# Mitochondrial import inner membrane translocase subunit Tim8 A (Timm8a), Rattus norvegicus

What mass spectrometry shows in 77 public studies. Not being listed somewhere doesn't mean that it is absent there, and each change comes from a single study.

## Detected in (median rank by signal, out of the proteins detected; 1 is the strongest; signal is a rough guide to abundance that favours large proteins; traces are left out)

  atrial cardiomyocytes	no. 210 of 4400 (1 study)
  heart ventricle	no. 350 of 2100 (1 study)
  ependymal cells	no. 340 of 1100 (1 study)
  primary hepatocytes	no. 540 of 2200 (1 study)
  heart	no. 580 of 2100 (11 studies, middle half 380 to 900)
  right ventricle	no. 450 of 1000 (1 study)
  cerebellar white matter	no. 1000 of 4900 (1 study)
  spinal dorsal horn	no. 620 of 1700 (1 study)
  kidney	no. 1000 of 4000 (6 studies, 650 to 2500)
  medial prefrontal cortex	no. 1100 of 4500 (1 study)
  kidney tubules	no. 1300 of 5900 (1 study)
  liver	no. 990 of 3300 (11 studies, middle half 780 to 1400)
  bone marrow mesenchymal stromal cells	no. 1500 of 7300 (1 study)
  cerebellum molecular layer	no. 1300 of 5100 (1 study)
  glomerulus	no. 1500 of 6200 (1 study)
  NR8383 macrophages	no. 700 of 1300 (1 study)
  hippocampus	no. 1300 of 4800 (7 studies, 500 to 3000)
  muscle	no. 740 of 1400 (1 study)
  skeletal muscle	no. 820 of 1700 (1 study)
  heart left ventricle	no. 1100 of 3300 (5 studies, 320 to 1700)
  brain	no. 1200 of 3100 (6 studies, 830 to 1600)
  cardiomyocytes	no. 1200 of 3000 (3 studies, 660 to 2900)
  C6 cells	no. 840 of 1300 (1 study)
  neocortex	no. 1400 of 3300 (1 study)
  colon	no. 1100 of 1800 (1 study)
  INS-1 cells	no. 1800 of 4600 (1 study)
  submandibular gland	no. 1800 of 4700 (1 study)
  testis	no. 1500 of 3000 (4 studies, 810 to 3500)
  trigeminal ganglion	no. 1900 of 4800 (1 study)
  nucleus accumbens	no. 2200 of 5900 (2 studies, 1500 to 2900)
  astrocytes	no. 1800 of 3700 (1 study)
  spinal cord	no. 2200 of 5500 (4 studies, 1100 to 3000)
  cardiac fibroblasts	no. 1600 of 2800 (1 study)
  PC12 cells	no. 1900 of 3700 (2 studies, 1400 to 2400)
  NR8383 cells	no. 2000 of 3700 (2 studies, 680 to 3300)
  ovary	no. 1700 of 2400 (1 study)
  spleen	no. 1700 of 2600 (1 study)
  lung	no. 1800 of 2700 (1 study)
  frontal cortex	no. 2700 of 5800 (2 studies, 1500 to 4000)
  medial amygdala	no. 2600 of 4500 (1 study)
  lateral septum	no. 2400 of 3800 (1 study)
  INS-1 832/13 cells	no. 2200 of 3200 (1 study)
  primitive heart tube	no. 4500 of 7100 (1 study)
  neurointermediate lobe of pituitary	no. 4800 of 7400 (2 studies)

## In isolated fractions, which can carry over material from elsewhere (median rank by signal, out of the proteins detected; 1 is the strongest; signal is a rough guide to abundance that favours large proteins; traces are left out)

  liver, microsomes	no. 520 of 5400 (1 study)

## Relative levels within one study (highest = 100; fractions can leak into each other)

  heart 100, liver 74, kidney 42, skeletal muscle 30, down to lung 6

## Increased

  angiotumoroids of primary rat breast tumor cells co-cultured with adipose-derived microvascular fragments in low-attachment culture vs spheroids of rat adipose-derived microvascular fragments grown in low-attachment culture | angiotumoroid (tumor cells plus microvascular fragments) vs microvascular fragment spheroid | 1.7x (n=4)
  membrane-enriched fraction of rat L6 myoblast cell line differentiated into myotubes | 1 day of differentiation vs undifferentiated myoblasts | 1.3x (n=3)

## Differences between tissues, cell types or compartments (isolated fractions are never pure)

  Rattus norvegicus | brain vs liver | 1.6x lower (n=3)
  Rattus norvegicus | cardiac fibroblasts vs cardiomyocytes | 1.9x lower (n=3)
  femoral bone tissue of rats | defect callus with scaffold vs contralateral bone, diabetic rats, 21 days | 1.4x higher (n=4)
  Rattus norvegicus INS-1E cells | membrane fraction vs total lysate | 4.6x higher (n=3)
  Rattus norvegicus | kidney vs lung | 7.7x higher (n=8, technical repeats)
  Rattus norvegicus | liver vs brain | 2.5x higher (n=8, technical repeats)
  Rattus norvegicus | lung vs kidney | quantified only in kidney (n=4)
  Rattus norvegicus | skeletal muscle vs liver, both fresh frozen | 1.5x lower (n=4)
  Rattus norvegicus | skeletal muscle vs heart | 2.9x lower (n=8, technical repeats)
  Rattus norvegicus | testis vs kidney | 1.7x lower (n=4)
  Rattus norvegicus | testis vs liver | 1.8x lower (n=3)